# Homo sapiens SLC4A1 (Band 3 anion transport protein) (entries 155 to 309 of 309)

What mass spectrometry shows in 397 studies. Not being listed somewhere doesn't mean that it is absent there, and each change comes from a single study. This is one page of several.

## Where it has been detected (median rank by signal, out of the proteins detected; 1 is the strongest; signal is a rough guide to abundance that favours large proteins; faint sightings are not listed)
• uterine fluid  rank 950 of 2400 (1 study)
• duodenum  rank 710 of 1300 (2 studies, 610 to 800)
• left ventricle  rank 1500 of 5600 (4 studies, 970 to 3100)
• brainstem  rank 1200 of 4000 (1 study)
• honeycomb cyst airway  rank 1200 of 3500 (1 study)
• olfactory bulb  rank 1200 of 3300 (1 study)
• entorhinal cortex  rank 1400 of 4800 (1 study)
• outer annulus fibrosus  rank 800 of 1500 (1 study)
• heart left ventricle  rank 1700 of 6800 (2 studies, 1500 to 1900)
• mature scar  rank 780 of 1400 (1 study)
• pancreatic tumor  rank 1500 of 5100 (4 studies, 1100 to 2400)
• cerebral cortex  rank 1600 of 5500 (5 studies, 1100 to 2100)
• prefrontal cortex  rank 2000 of 8500 (1 study)
• prostate tumor xenograft  rank 840 of 1500 (1 study)
• testis  rank 1600 of 5700 (1 study)
• hippocampus  rank 1600 of 4800 (3 studies, 1100 to 1900)
• right ventricle myocardium  rank 1200 of 2600 (1 study)
• left ventricle myocardium  rank 1200 of 2700 (3 studies, 480 to 1700)
• chronic lymphocytic leukemia cells  rank 1400 of 3400 (2 studies, 1000 to 1700)
• white matter  rank 1400 of 3600 (3 studies, 1400 to 1900)
• frontal cortex  rank 1500 of 4100 (3 studies, 1500 to 2000)
• kidney cortex  rank 1600 of 4600 (2 studies, 1400 to 1900)
• pancreatic neuroendocrine neoplasm  rank 2000 of 7000 (1 study)
• CA1 region of hippocampus  rank 1800 of 5300 (1 study)
• jejunal enterocytes  rank 1900 of 6200 (1 study)
• right atrial appendage  rank 1600 of 3900 (1 study)
• Purkinje cells  rank 1500 of 3400 (1 study)
• interventricular septum  rank 1900 of 5400 (1 study)
• perirhinal cortex  rank 1900 of 4900 (1 study)
• colorectal adenoma  rank 2000 of 5200 (2 studies, 1200 to 2700)
• alveolar type 2 epithelial cells  rank 1400 of 2600 (1 study)
• urine  rank 1300 of 2100 (2 studies)
• temporal cortex  rank 2000 of 4800 (2 studies, 1900 to 2000)
• pancreatic stroma  rank 1300 of 2000 (1 study)
• peripheral blood mononuclear cells  rank 2300 of 6100 (4 studies, 370 to 4000)
• exocrine pancreas parenchyma  rank 1500 of 2500 (1 study)
• breast tumor  rank 2000 of 4500 (4 studies, 980 to 2400)
• CD34+ bone marrow cells  rank 2000 of 4100 (1 study)
• granulosa cells  rank 2400 of 4600 (3 studies, 1200 to 2800)
• mobilized peripheral blood CD34+ cells  rank 3200 of 8300 (1 study)
• H460 cells  rank 3000 of 6500 (1 study)
• prostate  rank 2500 of 4700 (2 studies, 1400 to 3700)
• Huh7 xenograft tumor (Homo sapiens with Mus musculus)  rank 2500 of 4400 (1 study)
• K029A cells  rank 3200 of 6300 (1 study)
• intermediate monocytes  rank 2700 of 4100 (1 study)
• Merkel cell carcinoma xenograft tumor (Homo sapiens with Mus musculus)  rank 4500 of 11000 (1 study)
• MEG-01 cells  rank 3900 of 7300 (2 studies, 2700 to 5000)
• colon goblet cells  rank 3900 of 6800 (1 study)
• colon organoids  rank 4400 of 7400 (1 study)
• tumor  rank 4200 of 6200 (1 study)

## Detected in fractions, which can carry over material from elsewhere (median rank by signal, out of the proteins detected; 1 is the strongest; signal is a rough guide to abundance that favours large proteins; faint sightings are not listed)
• stromal vascular fraction, extracellular vesicles  rank 2 of 390 (1 study)
• red blood cells, membranes  rank 3 of 770 (2 studies)
• red blood cells, membrane vesicles  rank 4 of 410 (1 study)
• adipocytes, extracellular vesicles  rank 9 of 920 (1 study)
• breast adipose tissue, extracellular vesicles  rank 17 of 2300 (1 study)
• bone marrow, extracellular vesicles  rank 16 of 950 (1 study)
• metastatic melanoma tissue, extracellular vesicles  rank 73 of 6000 (1 study)
• ascites, extracellular vesicles  rank 38 of 1500 (1 study)
• hemodialysis filter membrane eluate, eluate  rank 42 of 1000 (1 study)
• blood plasma, extracellular vesicles  rank 44 of 810 (9 studies, middle half 30 to 68)
• aortic valve, extracellular vesicles  rank 47 of 900 (1 study)
• white matter, extracellular vesicles  rank 110 of 3500 (1 study)
• liver, microsomes  rank 120 of 3800 (1 study)
• carotid atherosclerotic plaque, extracellular vesicles  rank 63 of 980 (2 studies, 54 to 72)
• cerebellum, extracellular matrix  rank 48 of 390 (1 study)
• skeletal muscle, mitochondria-enriched fraction  rank 89 of 1100 (1 study)
• CD4+ T cells, cell surface  rank 56 of 420 (1 study)
• prefrontal cortex, extracellular matrix  rank 51 of 350 (1 study)
• hippocampus, extracellular matrix  rank 62 of 500 (1 study)
• brain tumor, extracellular matrix  rank 52 of 340 (1 study)
• placenta, extracellular matrix  rank 97 of 1100 (1 study)
• lung, soluble fraction  rank 150 of 2300 (1 study)
• lung scaffold, decellularized extracellular matrix  rank 73 of 480 (1 study)
• skin, soluble ECM extract  rank 88 of 700 (1 study)
• palmar fascia, decellularized extracellular matrix  rank 71 of 430 (1 study)
• prefrontal cortex, small extracellular vesicles  rank 84 of 510 (1 study)
• kidney machine perfusate, depleted of abundant proteins  rank 100 of 600 (1 study)
• parietal cortex, extracellular matrix  rank 110 of 590 (1 study)
• skin, cellular extract  rank 190 of 1500 (1 study)
• appendix, lysosome-enriched fraction  rank 240 of 2100 (1 study)
• blood, depleted of abundant proteins  rank 150 of 710 (1 study)
• spinal cord, synaptoneurosomes  rank 430 of 5500 (1 study)
• omentum, extracellular matrix  rank 160 of 730 (1 study)
• CD4+ T cells, extracellular vesicles  rank 190 of 1000 (1 study)
• brain, extracellular matrix  rank 230 of 1200 (1 study)
• neuroblastoma xenograft, plasma membrane  rank 440 of 4300 (1 study)
• lung, insoluble fraction  rank 270 of 1400 (1 study)
• liver, low-speed pellet  rank 440 of 3600 (1 study)
• endometrial tumor, extracellular vesicles  rank 260 of 900 (1 study)
• angular gyrus, Sarkosyl-soluble fraction  rank 700 of 4000 (1 study)
• angular gyrus, sarkosyl-insoluble fraction  rank 1000 of 7500 (1 study)
• blood plasma, depleted of abundant proteins  rank 710 of 3500 (2 studies, 310 to 1100)
• cerebral cortex, synaptoneurosomes  rank 1200 of 5400 (1 study)
• retina, RIPA buffer extract  rank 1200 of 4600 (1 study)

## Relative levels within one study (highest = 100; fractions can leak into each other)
• stromal vascular fraction 100, white adipose tissue 32, adipocytes 2
• fractions of blood plasma: extracellular vesicles 100, depleted of abundant proteins 1
• red blood cells 100, reticulocytes 62, bone marrow reticulocytes 42

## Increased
• 1 month after liposomal amphotericin B treatment vs active disease before treatment, in plasma-derived extracellular vesicles from patients with visceral leishmaniasis: 8.3x (n=3, technical repeats)
• 3 months after liposomal amphotericin B treatment vs active disease before treatment, in plasma-derived extracellular vesicles from patients with visceral leishmaniasis: 3.6x (n=3, technical repeats)
• complicated lesion vs atheromatous plaque, in human carotid artery tissue: 11x (n=5)
• complicated lesion vs atheromatous plaque, in human carotid artery tissue: quantified only in Complicated lesion (n=5)
• high-grade (degraded) vs low-grade (intact) cartilage from the same patients, in chondrocytes freshly isolated from knee cartilage of people with osteoarthritis: 1.3x (n=68)
• 0.01% blood spike-in vs no blood, in cerebrospinal fluid from human donors: 7.6x (n=4)
• 0.1% blood spike-in vs no blood, in cerebrospinal fluid from human donors: 61x (n=4)
• 1% blood spike-in vs no blood, in cerebrospinal fluid from human donors: 160x (n=4)
• late basophilic stage vs proerythroblast/early basophilic stage, in FACS-sorted erythroid cells from in vitro differentiation of human CD34+ hematopoietic stem and progenitor cells: 6.8x (n=4)
• polychromatophilic stage vs late basophilic stage, in FACS-sorted erythroid cells from in vitro differentiation of human CD34+ hematopoietic stem and progenitor cells: 3.2x (n=4)
• orthochromatic stage vs polychromatophilic stage, in FACS-sorted erythroid cells from in vitro differentiation of human CD34+ hematopoietic stem and progenitor cells: 2.2x (n=4)
• Alzheimer's disease (Braak 4-6) vs non-demented controls (Braak 0-3), in frontal cortex tissue homogenates from human donors: 1.8x (n=30)
• 14 days on 2D polystyrene vs day 0, in CD34-positive hematopoietic stem cells from mobilized peripheral blood of healthy donors, expanded in vitro: 2.8x (n=4)
• 14 days on 3D PDMS scaffolds vs day 0, in CD34-positive hematopoietic stem cells from mobilized peripheral blood of healthy donors, expanded in vitro: 2x (n=4)
• day 11 vs day 7 of culture, in human hematopoietic stem cells cultured ex vivo: 240x (n=4)
• day 7 vs day 0 of differentiation, in human imBMEP-A immortalized bone marrow erythroid progenitor cells: 14x (n=8)
• aneurysm tissue without thrombus vs control aorta, in infrarenal abdominal aorta tissue from human adults: 26x (n=5)
• apical-out suspension culture vs Matrigel culture, both in differentiation medium for 6 days, in human jejunal enteroids derived from adult stem cells: 2.9x (n=4)
• ATP6V1E1 knockdown vs non-targeting control, in lysosomes isolated by Lyso-IP from human K562 CRISPRi cells (total lysosomal extract): 1.6x (n=3)
• imatinib vs untreated in K562, in human K562 chronic myeloid leukemia cells and their imatinib-resistant derivative ImR: 2.2x (n=4)
• chromophobe renal cell carcinoma tumour vs adjacent healthy kidney tissue, in adjacent non-tumour kidney tissue from patients with chromophobe renal cell carcinoma: 2.9x (n=10)
• HFrEF with right ventricular dysfunction vs non-failing donor hearts, in right ventricular myocardium of human hearts: 1.9x (n=10)
• 2 days after wounding vs 1 day after wounding, in full-thickness skin biopsies from leg wounds of healthy older adults: 4x (n=14)
• 7 days after wounding vs 1 day after wounding, in full-thickness skin biopsies from leg wounds of healthy older adults: 2.6x (n=14)
• periprosthetic joint infection vs non-infectious arthroplasty failure, in sonicate fluid from arthroplasty components removed at revision surgery from people: 1.9x (n=24)
• postoperative leakage vs no leakage, day 1 after surgery, in postoperative abdominal drain fluid from patients after pancreatic surgery: 2.1x (n=14)
• semantic dementia vs non-demented controls, in laser-microdissected grey matter of temporal cortex from human post-mortem brain: 1.9x (n=22)
• reconditioning with whole blood vs decellularized, in tissue-engineered human veins: 5.3x (n=15)

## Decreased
• adrenocortical tumour vs normal adrenal tissue, in adrenal gland tissue from children: 4.6x (n=32)
• bone marrow (immature) reticulocytes vs circulating reticulocytes, in human bone marrow reticulocytes vs human circulating reticulocytes isolated from peripheral blood: 1.5x (n=4)
• triple-negative breast tumor vs matched adjacent non-tumor tissue, in surgically resected breast tissue from patients with triple-negative breast cancer: 15x (n=9)
• 48 h after BCR stimulation vs before stimulation, in primary chronic lymphocytic leukemia B cells from peripheral blood of patients, cultured ex vivo: 2.3x (n=6)
• colorectal cancer tumor vs adjacent normal tissue, in colon tissue from colorectal cancer patients: 1.5x (n=45)
• colorectal adenocarcinoma vs matched benign colonic mucosa, in colorectal adenocarcinoma tissue of colorectal cancer patients vs colonic mucosa of colorectal cancer patients: 2.5x (n=15)
• MYLIP knockdown vs non-targeting control, in lysosomes isolated by Lyso-IP from human K562 CRISPRi cells (total lysosomal extract): 1.6x (n=3)
• hepatocellular carcinoma tumor vs adjacent non-tumor tissue, in liver tissue from patients with hepatocellular carcinoma: 4.5x (n=124)
• severe alcohol-related hepatitis vs healthy liver, in RIPA-soluble protein fraction of human liver tissue: 5.1x (n=11)
• lung adenocarcinoma vs matched adjacent normal lung, in surgically resected lung tissue from lung adenocarcinoma patients: 3x (n=22)
• lung tumor vs normal tumor-adjacent tissue, in lung tissue of non-small cell lung cancer patients: 5.2x (n=25)
• 1 month after non-surgical periodontal treatment vs before treatment, in saliva of adults with stage III grade C periodontitis: 11x (n=10)
• 6 months after non-surgical periodontal treatment vs before treatment, in saliva of adults with stage III grade C periodontitis: 6.8x (n=10)
• lesional vs normally looking skin of psoriasis patients, in skin biopsies of human volunteers and psoriasis patients: 1.8x (n=5)
• osteoblastic vs osteolytic prostate cancer bone metastasis, in decalcified lumbar vertebral cancellous bone from human cadavers: 2.5x (n=14)

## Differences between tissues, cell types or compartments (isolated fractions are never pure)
• primary adipocytes vs stromal vascular fraction, in Homo sapiens: 40x lower (n=7)
• EV-rich SEC fraction vs bulk protein SEC fraction, in Homo sapiens ascites: 140x higher (n=12)
• density fraction 4 (endo-lysosomal-enriched EVs) vs fraction 1 (plasma membrane-enriched EVs), in extracellular vesicles isolated by density gradient from postmortem brain tissue of individuals with Alzheimer's disease: 2.1x higher (n=8)
• density fraction 7 (mitochondria-enriched EVs) vs fraction 4 (endo-lysosomal-enriched EVs), in extracellular vesicles isolated by density gradient from postmortem brain tissue of individuals with Alzheimer's disease: 2.4x higher (n=8)
• artery vs adjacent parenchyma, non-demented control, in Homo sapiens: quantified only in Control artery (n=4)
• isolated cerebral vessels vs bulk cortical tissue, in cortical brain tissue of healthy adult humans: 12x higher (n=4)
• fibroblastic focus vs adjacent alveoli, in Homo sapiens: 7.9x lower (n=6)
• fibroblastic foci vs IPF alveoli, in laser-capture microdissected formalin-fixed lung tissue from humans: 6.2x lower (n=12)
• blood vessels vs alveoli, in laser-microdissected formalin-fixed paraffin-embedded lung sections from people with idiopathic pulmonary fibrosis: 2.1x lower (n=3)
• stroma vs tumor epithelium, in Homo sapiens: 2.9x higher (n=15)
• large EVs vs small EVs, both from non-demented controls, in Homo sapiens prefrontal cortex: 3.5x higher (n=3, technical repeats)
• red blood cells vs dermal interstitial fluid, in Homo sapiens: 19000x higher (n=5)
• skull vs pelvis, in Homo sapiens: 1.7x higher (n=15)
• skull vs vertebra, in Homo sapiens: 1.8x higher (n=15)
• visceral vs subcutaneous adipose tissue, in Homo sapiens: 2.7x lower (n=32)